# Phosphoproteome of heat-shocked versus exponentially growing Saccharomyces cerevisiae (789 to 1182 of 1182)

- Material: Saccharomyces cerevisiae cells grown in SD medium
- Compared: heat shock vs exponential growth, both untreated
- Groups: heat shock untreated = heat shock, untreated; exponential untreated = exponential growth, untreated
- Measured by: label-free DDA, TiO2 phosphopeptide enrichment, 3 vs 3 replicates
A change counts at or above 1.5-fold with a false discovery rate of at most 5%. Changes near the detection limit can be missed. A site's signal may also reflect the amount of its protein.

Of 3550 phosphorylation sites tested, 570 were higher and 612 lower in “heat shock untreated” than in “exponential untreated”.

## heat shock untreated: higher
gene,site,protein id,name,factor
EDE1,S1011,P34216,EH domain-containing and endocytosis protein 1,2.8x
HAA1,S238,Q12753,Transcriptional activator HAA1,2.8x
MNR2,S117,P35724,Manganese resistance protein MNR2,2.8x
CRP1,S332 and/or S335,P38845,Cruciform DNA-recognizing protein 1,2.8x
KIC1,T1073,P38692,Serine/threonine-protein kinase KIC1,2.8x
KEL1,S734,P38853,Kelch repeat-containing protein 1,2.8x
AGP1,S101,P25376,General amino acid permease AGP1,2.8x
NCL1,S667,P38205,Multisite-specific tRNA:(cytosine-C(5))-methyltransferase,2.8x
COY1,S364,P34237,Protein CASP,2.8x
YCR087C-A,S53,P37263,UPF0743 protein YCR087C-A,2.8x
PBP2,S53,P38151,PAB1-binding protein 2,2.8x
TCD2,S52,P36101,tRNA threonylcarbamoyladenosine dehydratase 2,2.8x
ADP1,S702,P25371,Probable ATP-dependent permease,2.8x
YAP1,T165,P19880,AP-1-like transcription factor YAP1,2.7x
SYG1,S868,P40528,Protein SYG1,2.7x
RRP5,S37,Q05022,rRNA biogenesis protein RRP5,2.7x
LEO1,S132,P38439,RNA polymerase-associated protein LEO1,2.7x
HRK1,S498,Q08732,Serine/threonine-protein kinase HRK1,2.7x
APL5,S755,Q08951,AP-3 complex subunit delta,2.7x
TCB3,S1346,Q03640,Tricalbin-3,2.7x
PIL1,S41,P53252,Sphingolipid long chain base-responsive protein PIL1,2.7x
HER1,T219,Q12276,HMG2-induced ER-remodeling protein 1,2.7x
CMP2,T31,P14747,Serine/threonine-protein phosphatase 2B catalytic subunit A2,2.7x
VSB1,S37,P53273,Vacuolar basic amino acid transporter VSB1,2.7x
YPK1,T57,P12688,Serine/threonine-protein kinase YPK1,2.7x
IVY1,S12,Q04934,Protein IVY1,2.7x
YHR097C,T313,P38809,Uncharacterized protein YHR097C,2.6x
RPN8,S319,Q08723,26S proteasome regulatory subunit RPN8,2.6x
GCS1,S157,P35197,ADP-ribosylation factor GTPase-activating protein GCS1,2.6x
SOL1,T320,P50278,6-phosphogluconolactonase-like protein 1,2.6x
ABP1,S313,P15891,Actin-binding protein,2.6x
YOL036W,S158,Q08206,Uncharacterized protein YOL036W,2.6x
ALK1,S291,P43633,Serine/threonine-protein kinase Haspin homolog ALK1,2.6x
GSY2,S655,P27472,Glycogen [starch] synthase isoform 2,2.6x
PUF6,S34,Q04373,Pumilio homology domain family member 6,2.6x
PUF6,S35,Q04373,Pumilio homology domain family member 6,2.6x
PTK2,T56,P47116,Serine/threonine-protein kinase PTK2/STK2,2.6x
YLR257W,S66,Q06146,Uncharacterized protein YLR257W,2.6x
MAK5,S678,P38112,ATP-dependent RNA helicase MAK5,2.6x
SSA2,S551,P10592,Heat shock protein SSA2,2.6x
SGT1,S168,Q08446,Protein SGT1,2.6x
YRO2,T341,P38079,Protein YRO2,2.6x
KEL1,S566,P38853,Kelch repeat-containing protein 1,2.6x
RBS1,S170,Q05672,RNA-binding suppressor of PAS kinase protein 1,2.5x
ZEO1,S40,Q08245,Protein ZEO1,2.5x
IGD1,S83,P43598,Inhibitor of glycogen debranching 1,2.5x
FAB1,T1945,P34756,1-phosphatidylinositol 3-phosphate 5-kinase FAB1,2.5x
FAB1,S1941,P34756,1-phosphatidylinositol 3-phosphate 5-kinase FAB1,2.5x
CAF20,S78,P12962,Cap-associated protein CAF20,2.5x
SWH1,S678,P35845,Oxysterol-binding protein homolog 1,2.5x
TGL4,S55,P36165,Triacylglycerol lipase 4,2.5x
VTC3,S274,Q02725,Vacuolar transporter chaperone 3 complex subunit 3,2.5x
HXT2,S17 and/or S20,P23585,High-affinity glucose transporter HXT2,2.5x
DBP2,S88,P24783,ATP-dependent RNA helicase DBP2,2.5x
AVT1,S187,P47082,Vacuolar amino acid transporter 1,2.5x
YJL016W,S514,P47072,Uncharacterized protein YJL016W,2.5x
NVJ2,S640,Q06833,Nucleus-vacuole junction protein 2,2.5x
YNL144C,S503,P53907,Uncharacterized protein YNL144C,2.5x
YCF1,S251,P39109,Metal resistance protein YCF1,2.5x
HSP12,S24,P22943,12 kDa heat shock protein,2.5x
DBP5,S28,P20449,ATP-dependent RNA helicase DBP5,2.5x
DBP2,S90,P24783,ATP-dependent RNA helicase DBP2,2.5x
NOT5,T306,Q12514,General negative regulator of transcription subunit 5,2.5x
SUR7,S221,P54003,Protein SUR7,2.5x
ECM3,S312,Q99252,Protein ECM3,2.5x
YGR250C,S482,P53316,Uncharacterized RNA-binding protein YGR250C,2.4x
YPR172W,T101,Q06608,Pyridoxamine 5'-phosphate oxidase homolog,2.4x
VBA4,S99,Q04602,Vacuolar basic amino acid transporter 4,2.4x
MSS4,S225,P38994,Phosphatidylinositol 4-phosphate 5-kinase MSS4,2.4x
MSS4,T222,P38994,Phosphatidylinositol 4-phosphate 5-kinase MSS4,2.4x
VHS2,S76,P40463,Protein VHS2,2.4x
EDE1,S931,P34216,EH domain-containing and endocytosis protein 1,2.4x
SLA1,S449,P32790,Actin cytoskeleton-regulatory complex protein SLA1,2.4x
BAP2,S16,P38084,Leu/Val/Ile amino-acid permease,2.4x
SER3,T56,P40054,D-3-phosphoglycerate dehydrogenase 1,2.4x
STB6,S514,P36085,Protein STB6,2.4x
SLG1,S320 and/or S323,P54867,Protein SLG1,2.4x
MUK1,T498,Q02866,Protein MUK1,2.4x
YGR126W,S155,P53274,Uncharacterized protein YGR126W,2.4x
SSB1,S192,P11484,Ribosome-associated molecular chaperone SSB1,2.4x
CPR1,S145,P14832,Peptidyl-prolyl cis-trans isomerase,2.4x
PWP2,S651,P25635,Periodic tryptophan protein 2,2.4x
SPC29,S65,P33419,Spindle pole component 29,2.4x
SLA2,T296,P33338,Protein SLA2,2.4x
TFG1,T200,P41895,Transcription initiation factor IIF subunit alpha,2.4x
MNR2,S114,P35724,Manganese resistance protein MNR2,2.4x
SND1,T605,Q04007,SRP-independent targeting protein 1,2.4x
RBS1,S447,Q05672,RNA-binding suppressor of PAS kinase protein 1,2.4x
YPT32,S44,P51996,GTP-binding protein YPT32/YPT11,2.4x
CEG1,S458,Q01159,mRNA-capping enzyme subunit alpha,2.4x
PSH1,T310,Q12161,RING finger protein PSH1,2.4x
UTP8,T95,P53276,U3 small nucleolar RNA-associated protein 8,2.4x
SSK2,S57,P53599,MAP kinase kinase kinase SSK2,2.4x
FPS1,S16 and/or T19 and/or S22,P23900,Glycerol uptake/efflux facilitator protein,2.3x
NOC2,S166,P39744,Nucleolar complex protein 2,2.3x
SSK2,S54,P53599,MAP kinase kinase kinase SSK2,2.3x
AVT4,S97,P50944,Vacuolar amino acid transporter 4,2.3x
YGR237C,S127,P50089,Uncharacterized protein YGR237C,2.3x
AVT1,S115,P47082,Vacuolar amino acid transporter 1,2.3x
CHO1,S34,P08456,CDP-diacylglycerol--serine O-phosphatidyltransferase,2.3x
SPA2,S865 and/or S868,P23201,Protein SPA2,2.3x
VID27,S207,P40157,Vacuolar import and degradation protein 27,2.3x
PLP1,S224 and/or S226,Q04004,Phosducin-like protein 1,2.3x
SOD1,S39,P00445,Superoxide dismutase [Cu-Zn],2.3x
IVY1,S32,Q04934,Protein IVY1,2.3x
GSY2,S467,P27472,Glycogen [starch] synthase isoform 2,2.3x
HSP12,S21,P22943,12 kDa heat shock protein,2.3x
EAP1,S327,P36041,Protein EAP1,2.2x
TY1B-PL,S10,Q12414,Transposon Ty1-PL Gag-Pol polyprotein,2.2x
YHR097C,S315,P38809,Uncharacterized protein YHR097C,2.2x
GIN4,S486,Q12263,Serine/threonine-protein kinase GIN4,2.2x
CRP1,S390,P38845,Cruciform DNA-recognizing protein 1,2.2x
PDR5,S837 and/or S840,P33302,Pleiotropic ABC efflux transporter of multiple drugs,2.2x
ECM3,S338,Q99252,Protein ECM3,2.2x
SPC29,S59,P33419,Spindle pole component 29,2.2x
ORC2,S16 and/or S20,P32833,Origin recognition complex subunit 2,2.2x
KIN2,T1031,P13186,Serine/threonine-protein kinase KIN2,2.2x
DOT6,S487,P40059,Transcriptional regulatory protein DOT6,2.1x
SEC53,S240,P07283,Phosphomannomutase,2.1x
KEL1,S1161,P38853,Kelch repeat-containing protein 1,2.1x
YMR102C,S715,Q03177,WD repeat-containing protein YMR102C,2.1x
PAH1,S814,P32567,Phosphatidic acid phosphohydrolase 1,2.1x
SNU114,T88,P36048,Pre-mRNA-splicing factor SNU114,2.1x
VMA2,S511,P16140,V-type proton ATPase subunit B,2.1x
PTR2,S39,P32901,Peptide transporter PTR2,2.1x
KIN1,S663,P13185,Serine/threonine protein kinase KIN1,2.1x
TCO89,S290,Q08921,Target of rapamycin complex 1 subunit TCO89,2.1x
RFC1,T38,P38630,Replication factor C subunit 1,2.1x
AKL1,S420,P38080,Serine/threonine-protein kinase AKL1,2.1x
RPL6A,S12,Q02326,Large ribosomal subunit protein eL6A,2.1x
AIM21,S167,P40563,Altered inheritance of mitochondria protein 21,2.1x
NPR1,S137,P22211,Nitrogen permease reactivator protein,2.1x
MAM3,S637,Q12296,Protein MAM3,2.1x
SSF1,T301,P38789,Ribosome biogenesis protein SSF1,2x
NPL3,S349,Q01560,Serine/arginine (SR)-type shuttling mRNA binding protein NPL3,2x
KIN1,S660,P13185,Serine/threonine protein kinase KIN1,2x
CMK1,S418,P27466,Calcium/calmodulin-dependent protein kinase I,2x
DBP5,S86,P20449,ATP-dependent RNA helicase DBP5,2x
BNA1,S176,P47096,"3-hydroxyanthranilate 3,4-dioxygenase",2x
SET4,T553,P42948,SET domain-containing protein 4,2x
YEH2,S73 and/or S76,Q07950,Sterol esterase 2,2x
SPT5,S36,P27692,Transcription elongation factor SPT5,2x
TY1B-PL,T1006,Q12414,Transposon Ty1-PL Gag-Pol polyprotein,2x
VBA4,T84,Q04602,Vacuolar basic amino acid transporter 4,2x
VAC8,S16,P39968,Vacuolar protein 8,2x
TCB3,S97,Q03640,Tricalbin-3,1.9x
GPT2,S693,P36148,Glycerol-3-phosphate O-acyltransferase 2,1.9x
BUD27,S580,P43573,Bud site selection protein 27,1.9x
DPB3,S189,P27344,DNA polymerase epsilon subunit C,1.9x
VSB1,S42,P53273,Vacuolar basic amino acid transporter VSB1,1.9x
PMA1,S911,P05030,Plasma membrane ATPase 1,1.9x
PMA2,S940 and/or T941,P19657,Plasma membrane ATPase 2,1.9x
MNR2,S175,P35724,Manganese resistance protein MNR2,1.9x
RIM11,Y199,P38615,Serine/threonine-protein kinase RIM11/MSD1,1.9x
BPT1,S931,P14772,Bile pigment transporter 1,1.9x
SUI3,S40,P09064,Eukaryotic translation initiation factor 2 subunit beta,1.9x
RPD3,S408,P32561,Histone deacetylase RPD3,1.9x
ARP8,S65,Q12386,Actin-like protein ARP8,1.9x
ATG1,S647,P53104,Serine/threonine-protein kinase ATG1,1.9x
GAL11,T793,P19659,Mediator of RNA polymerase II transcription subunit 15,1.8x
GAL11,S789,P19659,Mediator of RNA polymerase II transcription subunit 15,1.8x
ESF1,S225,Q06344,Pre-rRNA-processing protein ESF1,1.8x
MAK21,S129,Q12176,Ribosome biogenesis protein MAK21,1.8x
NOT3,S324,P06102,General negative regulator of transcription subunit 3,1.8x
SIP1,S331,P32578,SNF1 protein kinase subunit beta-1,1.8x
RSC3,S236,Q06639,Chromatin structure-remodeling complex protein RSC3,1.8x
MTR2,T125,P34232,mRNA transport regulator MTR2,1.8x
BBC1,T894,P47068,Myosin tail region-interacting protein MTI1,1.8x
RQT4,S457,P36119,RQC trigger complex subunit RQT4,1.8x
PAR32,S141,Q12515,Protein PAR32,1.7x
PAR32,S138,Q12515,Protein PAR32,1.7x
APL3,S733 and/or S736,P38065,AP-2 complex subunit alpha,1.7x
PEX19,S62,Q07418,Peroxisomal membrane protein import receptor PEX19,1.7x
BBC1,T895,P47068,Myosin tail region-interacting protein MTI1,1.7x
YMR102C,S712,Q03177,WD repeat-containing protein YMR102C,1.7x
VTC3,S622,Q02725,Vacuolar transporter chaperone 3 complex subunit 3,1.6x
ECM3,S300,Q99252,Protein ECM3,1.6x

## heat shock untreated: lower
gene,site,accession,description,factor
BOI1,S209,P38041,BEM1-interacting protein 1,3.1x
SKO1,S399,Q02100,CRE-binding bZIP protein SKO1,3.1x
FLC1,S707,Q08967,Flavin carrier protein 1,3.1x
ACF4,S74,P47129,Assembly-complementing factor 4,3.1x
MAF1,S90,P41910,Repressor of RNA polymerase III transcription MAF1,3.1x
INN1,S372,P53901,Ingression protein 1,3.1x
STF2,S69,P16965,ATPase-stabilizing factor 15 kDa protein,3.1x
MSN4,S537,P33749,Zinc finger protein MSN4,3.1x
DNF2,T1545,Q12675,Phospholipid-transporting ATPase DNF2,3.1x
HBS1,S124,P32769,Elongation factor 1 alpha-like protein,3.1x
FYV8,S56,P46949,Protein FYV8,3.1x
TSC11,S50,P40061,Target of rapamycin complex 2 subunit TSC11,3.1x
SSD1,S231,P24276,Protein SSD1,3x
NOG2,S60,P53742,Nucleolar GTP-binding protein 2,3x
SEC31,S977,P38968,Protein transport protein SEC31,3x
SHE3,S394,P38272,SWI5-dependent HO expression protein 3,3x
PUF3,S203,Q07807,mRNA-binding protein PUF3,3x
SCP1,S11,Q08873,Transgelin,3x
MSC3,S60,Q05812,Meiotic sister-chromatid recombination protein 3,3x
DOT6,S247,P40059,Transcriptional regulatory protein DOT6,3x
YLR257W,S200,Q06146,Uncharacterized protein YLR257W,3x
NUP60,S352,P39705,Nucleoporin NUP60,3x
KCS1,S646,Q12494,Inositol hexakisphosphate kinase 1,3x
FAS2,S555,P19097,Fatty acid synthase subunit alpha,3x
SBE22,S517,P38814,Protein SBE22,3x
LRS4,S230,Q04087,Monopolin complex subunit LRS4,2.9x
RPH1,S459,P39956,DNA damage-responsive transcriptional repressor RPH1,2.9x
SAP1,S427,P39955,Protein SAP1,2.9x
MDS3,S618 and/or S621,P53094,Negative regulator of sporulation MDS3,2.9x
RAS1,S199,P01119,Ras-like protein 1,2.9x
YLR413W,S665,Q06689,Cell membrane protein YLR413W,2.9x
PMD1,S1641,P32634,Negative regulator of sporulation PMD1,2.9x
BUD4,S538,P47136,Bud site selection protein 4,2.9x
NUP60,S214,P39705,Nucleoporin NUP60,2.9x
SFL1,S582,P20134,Flocculation suppression protein,2.9x
SPA2,S961,P23201,Protein SPA2,2.9x
MRH1,S289,Q12117,Protein MRH1,2.9x
SEC18,S226,P18759,Vesicular-fusion protein SEC18,2.8x
YKT6,S182,P36015,Synaptobrevin homolog YKT6,2.8x
RRP3,S45,P38712,ATP-dependent rRNA helicase RRP3,2.8x
KSP1,S631,P38691,Serine/threonine-protein kinase KSP1,2.8x
MID2,S260,P36027,Cell wall integrity sensor MID2,2.8x
DRE2,S206,P36152,Fe-S cluster assembly protein DRE2,2.8x
FAR8,S115,Q05040,Factor arrest protein 8,2.8x
POP2,S39,P39008,Poly(A) ribonuclease POP2,2.8x
PIN4,S194,P34217,RNA-binding protein PIN4,2.8x
UPC2,T122,Q12151,Sterol uptake control protein 2,2.7x
NUM1,S2197,Q00402,Nuclear migration protein NUM1,2.7x
ALK1,S303,P43633,Serine/threonine-protein kinase Haspin homolog ALK1,2.7x
MSC3,S57,Q05812,Meiotic sister-chromatid recombination protein 3,2.7x
SCH9,S290,P11792,Serine/threonine-protein kinase SCH9,2.7x
BDF1,S270,P35817,Bromodomain-containing factor 1,2.7x
SHP1,S93,P34223,UBX domain-containing protein 1,2.7x
NET1,S439,P47035,Nucleolar protein NET1,2.7x
RTS1,T257,P38903,Serine/threonine-protein phosphatase 2A 56 kDa regulatory subunit delta isoform,2.7x
LYP1,S5,P32487,Lysine-specific permease,2.7x
AIM3,S669,P38266,Altered inheritance of mitochondria protein 3,2.7x
DNF2,S1542,Q12675,Phospholipid-transporting ATPase DNF2,2.7x
SST2,S587,P11972,Protein SST2,2.7x
TGL5,Y676,Q12043,Triacylglycerol lipase 5,2.7x
SEG1,S645,Q04279,Eisosome protein SEG1,2.7x
RAD9,S1136,P14737,DNA repair protein RAD9,2.7x
PRP22,S293,P24384,Pre-mRNA-splicing factor ATP-dependent RNA helicase PRP22,2.7x
IML1,S680,P47170,Vacuolar membrane-associated protein IML1,2.6x
KEL1,S503,P38853,Kelch repeat-containing protein 1,2.6x
TCO89,S138,Q08921,Target of rapamycin complex 1 subunit TCO89,2.6x
PMD1,S1642,P32634,Negative regulator of sporulation PMD1,2.6x
NUP60,S10,P39705,Nucleoporin NUP60,2.6x
SCH9,S726,P11792,Serine/threonine-protein kinase SCH9,2.6x
ZRG17,S496,P53735,Protein ZRG17,2.6x
MRH1,T295,Q12117,Protein MRH1,2.6x
GIP4,S495,P39732,GLC7-interacting protein 4,2.6x
SPO14,S1461,P36126,Phospholipase D1,2.6x
SMI1,S188,P32566,Cell wall assembly regulator SMI1,2.6x
SLM2,T588,P53955,"Phosphatidylinositol 4,5-bisphosphate-binding protein SLM2",2.6x
ASH1,S465 and/or S469,P34233,Transcriptional regulatory protein ASH1,2.6x
SWI4,T20,P25302,Regulatory protein SWI4,2.6x
TAT1,S84,P38085,Valine/tyrosine/tryptophan amino-acid permease 1,2.6x
BCY1,T131,P07278,cAMP-dependent protein kinase regulatory subunit,2.6x
MSN4,S558,P33749,Zinc finger protein MSN4,2.5x
TY1B-PL,S993,Q12414,Transposon Ty1-PL Gag-Pol polyprotein,2.5x
VAN1,S25,P23642,Mannan polymerase I complex VAN1 subunit,2.5x
YCK1,S493,P23291,Casein kinase I homolog 1,2.5x
SRB4,T56,P32569,Mediator of RNA polymerase II transcription subunit 17,2.5x
TAT1,S44,P38085,Valine/tyrosine/tryptophan amino-acid permease 1,2.5x
SLK19,S216,Q08581,Kinetochore protein SLK19,2.5x
SMY1,S566 and/or S570,P32364,Kinesin-related protein SMY1,2.5x
NET1,S166,P47035,Nucleolar protein NET1,2.5x
MID2,S372,P36027,Cell wall integrity sensor MID2,2.5x
SND1,S706,Q04007,SRP-independent targeting protein 1,2.5x
MLF3,S297,P32047,Protein MLF3,2.5x
FHL1,S393,P39521,Pre-rRNA-processing protein FHL1,2.5x
SLX4,S486,Q12098,Structure-specific endonuclease subunit SLX4,2.5x
ASK10,S948,P48361,Activator of SKN7 protein 10,2.5x
KIP2,S34,P28743,Kinesin-like protein KIP2,2.5x
UTP14,S500,Q04500,U3 small nucleolar RNA-associated protein 14,2.5x
DSN1,S69,P40568,Kinetochore-associated protein DSN1,2.5x
BCK1,S1058,Q01389,Serine/threonine-protein kinase BCK1/SLK1/SSP31,2.5x
RTK1,S81,Q12100,Probable serine/threonine-protein kinase RTK1,2.4x
TRK1,S414,P12685,High-affinity potassium transport protein,2.4x
RSC2,S682,Q06488,Chromatin structure-remodeling complex subunit RSC2,2.4x
MLF3,S320,P32047,Protein MLF3,2.4x
APM4,S180,Q99186,AP-2 complex subunit mu,2.4x
BCY1,T129,P07278,cAMP-dependent protein kinase regulatory subunit,2.4x
SEG2,S939,P34250,Eisosome protein SEG2,2.4x
SHS1,S447,Q07657,Seventh homolog of septin 1,2.4x
PEX30,S424,Q06169,Peroxisomal membrane protein PEX30,2.4x
YLR257W,S197,Q06146,Uncharacterized protein YLR257W,2.4x
UBP1,S531,P25037,Ubiquitin carboxyl-terminal hydrolase 1,2.4x
NIS1,S300,P53939,Protein NIS1,2.4x
VSB1,S140,P53273,Vacuolar basic amino acid transporter VSB1,2.4x
VRP1,S695,P37370,Verprolin,2.4x
PSP2,S236,P50109,Protein PSP2,2.3x
PHO88,S157,P38264,SRP-independent targeting protein 3,2.3x
PUF3,S207,Q07807,mRNA-binding protein PUF3,2.3x
EDE1,S241,P34216,EH domain-containing and endocytosis protein 1,2.3x
STE2,T384,D6VTK4,Pheromone alpha factor receptor,2.3x
ATG13,S428,Q06628,Autophagy-related protein 13,2.3x
SSK2,S118,P53599,MAP kinase kinase kinase SSK2,2.3x
GRR1,S199,P24814,SCF E3 ubiquitin ligase complex F-box protein GRR1,2.3x
UTP22,S10,P53254,U3 small nucleolar RNA-associated protein 22,2.3x
MRH1,S299,Q12117,Protein MRH1,2.3x
RIM15,S1044,P43565,Serine/threonine-protein kinase RIM15,2.2x
ENT4,S195,Q07872,Epsin-4,2.2x
MLF3,S189,P32047,Protein MLF3,2.2x
AIM44,S368,Q99299,Altered inheritance of mitochondria protein 44,2.2x
KSP1,T526,P38691,Serine/threonine-protein kinase KSP1,2.2x
YTA6,S285,P40328,Probable 26S proteasome subunit YTA6,2.2x
GIP4,S570,P39732,GLC7-interacting protein 4,2.2x
SSK1,S90,Q07084,Osmolarity two-component system protein SSK1,2.2x
CRP1,S343,P38845,Cruciform DNA-recognizing protein 1,2.2x
APL3,S714,P38065,AP-2 complex subunit alpha,2.2x
MDS3,S770,P53094,Negative regulator of sporulation MDS3,2.2x
PSK2,S691,Q08217,Serine/threonine-protein kinase PSK2,2.2x
ROD1,S722,Q02805,Protein ROD1,2.2x
YEL1,S26,P34225,Guanine-nucleotide exchange factor YEL1,2.2x
NCL1,S424,P38205,Multisite-specific tRNA:(cytosine-C(5))-methyltransferase,2.1x
KIN1,S764,P13185,Serine/threonine protein kinase KIN1,2.1x
NRT1,S590,Q08485,Nicotinamide riboside transporter 1,2.1x
MDS3,S934,P53094,Negative regulator of sporulation MDS3,2.1x
SWI6,S152,P09959,Regulatory protein SWI6,2.1x
PAT1,S457,P25644,Deadenylation-dependent mRNA-decapping factor PAT1,2.1x
APM4,S181,Q99186,AP-2 complex subunit mu,2.1x
ENT1,S175 and/or T180,Q12518,Epsin-1,2.1x
RLM1,S374,Q12224,Transcription factor RLM1,2.1x
YTA6,S255,P40328,Probable 26S proteasome subunit YTA6,2.1x
YPK9,T95,Q12697,Vacuolar cation-transporting ATPase YPK9,2.1x
ENB1,T17,Q08299,Siderophore iron transporter ENB1,2.1x
FPK1,S414,P53739,Flippase kinase 1,2.1x
STE2,S385,D6VTK4,Pheromone alpha factor receptor,2.1x
SOK1,S191,P40317,Protein SOK1,2.1x
PIN4,S653,P34217,RNA-binding protein PIN4,2.1x
BOI2,S18,P39969,BEM1-interacting protein 2,2.1x
ENT1,T386,Q12518,Epsin-1,2.1x
SIP1,S206,P32578,SNF1 protein kinase subunit beta-1,2.1x
BOI1,S405,P38041,BEM1-interacting protein 1,2.1x
BEM1,S461,P29366,Bud emergence protein 1,2.1x
RSC2,T243,Q06488,Chromatin structure-remodeling complex subunit RSC2,2.1x
SEG2,S137,P34250,Eisosome protein SEG2,2x
KIN2,S888,P13186,Serine/threonine-protein kinase KIN2,2x
PPZ2,S310,P33329,Serine/threonine-protein phosphatase PP-Z2,2x
HOF1,S478,Q05080,Cytokinesis protein 2,2x
MLF3,S293,P32047,Protein MLF3,2x
STE20,S547,Q03497,Serine/threonine-protein kinase STE20,2x
LSB3,T393,P43603,LAS seventeen-binding protein 3,2x
TPO1,T69,Q07824,Polyamine transporter 1,2x
CHS5,S365,Q12114,Chitin biosynthesis protein CHS5,2x
YND1,S579,P40009,Golgi apyrase,2x
ASK10,S985,P48361,Activator of SKN7 protein 10,2x
UBP7,S924,P40453,Ubiquitin carboxyl-terminal hydrolase 7,2x
ATR1,S5,P13090,Aminotriazole resistance protein,2x
DAL81,S863,P21657,Transcriptional activator protein DAL81,2x
TPO1,S76,Q07824,Polyamine transporter 1,2x
TPO1,S72,Q07824,Polyamine transporter 1,2x
UTP8,S148,P53276,U3 small nucleolar RNA-associated protein 8,2x
FPK1,S426,P53739,Flippase kinase 1,2x
BBC1,S103,P47068,Myosin tail region-interacting protein MTI1,2x
PIK1,S10,P39104,Phosphatidylinositol 4-kinase PIK1,2x
MDS3,T920,P53094,Negative regulator of sporulation MDS3,2x
DNF1,S1545,P32660,Phospholipid-transporting ATPase DNF1,2x
POG1,S152,P40473,Transcriptional activator POG1,1.9x
TGL1,S521,P34163,Sterol esterase TGL1,1.9x
SND1,S692,Q04007,SRP-independent targeting protein 1,1.9x
PTK2,S752,P47116,Serine/threonine-protein kinase PTK2/STK2,1.9x
OSH3,T210,P38713,Oxysterol-binding protein homolog 3,1.9x
PTK2,S755,P47116,Serine/threonine-protein kinase PTK2/STK2,1.9x
SKO1,S558,Q02100,CRE-binding bZIP protein SKO1,1.9x
WHI5,S154,Q12416,G1-specific transcriptional repressor WHI5,1.9x
HXT1,S38,P32465,Low-affinity glucose transporter HXT1,1.9x
RRP3,S43,P38712,ATP-dependent rRNA helicase RRP3,1.9x
OSH2,S825,Q12451,Oxysterol-binding protein homolog 2,1.9x
SSD1,S286,P24276,Protein SSD1,1.8x
SRS2,S893,P12954,ATP-dependent DNA helicase SRS2,1.8x
WHI5,S156,Q12416,G1-specific transcriptional repressor WHI5,1.8x
YNR014W,S136,P53719,Uncharacterized protein YNR014W,1.8x
GNP1,S29,P48813,High-affinity glutamine permease,1.8x
CMK1,S417,P27466,Calcium/calmodulin-dependent protein kinase I,1.8x
SIN3,S316,P22579,Transcriptional regulatory protein SIN3,1.8x
NET1,S830,P47035,Nucleolar protein NET1,1.8x
BEM1,S458,P29366,Bud emergence protein 1,1.8x
TY1B-PL,S1081,Q12414,Transposon Ty1-PL Gag-Pol polyprotein,1.8x
DIG1,S272,Q03063,Down-regulator of invasive growth 1,1.7x
RIM15,S1764,P43565,Serine/threonine-protein kinase RIM15,1.7x
NUP159,S404,P40477,Nucleoporin NUP159,1.7x
PSP1,S520,P50896,Protein PSP1,1.7x
SOK1,S193,P40317,Protein SOK1,1.7x
YLR413W,S652,Q06689,Cell membrane protein YLR413W,1.7x
FUN30,S451,P31380,ATP-dependent helicase FUN30,1.7x
ACE2,S249,P21192,Metallothionein expression activator,1.7x
ACE2,S253,P21192,Metallothionein expression activator,1.7x
SHP1,S97,P34223,UBX domain-containing protein 1,1.7x
PBS2,S248,P08018,MAP kinase kinase PBS2,1.7x
RGC1,S1048,Q06108,Regulator of the glycerol channel 1,1.6x
BOI2,S667,P39969,BEM1-interacting protein 2,1.6x
YLR413W,S654,Q06689,Cell membrane protein YLR413W,1.6x
SEG1,S450,Q04279,Eisosome protein SEG1,1.6x
RPN8,S317,Q08723,26S proteasome regulatory subunit RPN8,1.6x